# Bos taurus Small ribosomal subunit protein uS19 (RPS15) [Q56K10]

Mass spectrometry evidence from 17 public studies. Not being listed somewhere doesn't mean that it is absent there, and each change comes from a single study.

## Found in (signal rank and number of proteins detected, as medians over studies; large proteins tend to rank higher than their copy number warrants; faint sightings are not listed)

* granulosa cells: no. 200 of 4100 (1 study)
* soft palate epithelial cells (Bos taurus with Foot-and-mouth disease virus): no. 410 of 2400 (1 study)
* endometrial epithelial cells: no. 450 of 1700 (1 study)
* liver: no. 310 of 720 (1 study)
* myoblasts: no. 820 of 4800 (1 study)
* anterior pituitary: no. 730 of 3800 (1 study)
* submandibular gland: no. 850 of 3100 (1 study)
* blastocyst: no. 680 of 2000 (1 study)
* peripheral blood lymphocytes: no. 810 of 1900 (1 study)
* rumen epithelium: no. 1300 of 3000 (1 study)
* kidney: no. 1700 of 5200 (1 study)
* cumulus cells: no. 1300 of 2100 (1 study)
* testis: no. 1800 of 4400 (1 study)
* MDBK cells: no. 1500 of 3100 (1 study)
* corpus luteum: no. 1200 of 1700 (1 study)
* MDBK cells (Bos taurus with Caprine alphaherpesvirus 1): no. 1600 of 3100 (1 study)

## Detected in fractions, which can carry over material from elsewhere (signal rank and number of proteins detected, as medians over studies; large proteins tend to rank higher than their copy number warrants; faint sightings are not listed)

* uterine fluid, extracellular vesicles: no. 220 of 2100 (1 study)

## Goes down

* primary bovine myoblast lines derived from skeletal muscle and expanded in culture; conventional differentiation medium vs undifferentiated myoblasts in myoblast medium: 1.5-fold (n=2)

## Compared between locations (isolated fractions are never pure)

* insoluble fraction of lens cortex fiber cells from bovine lenses; outer cortex region 1 vs outer cortex region 2: 4.8-fold higher (n=4)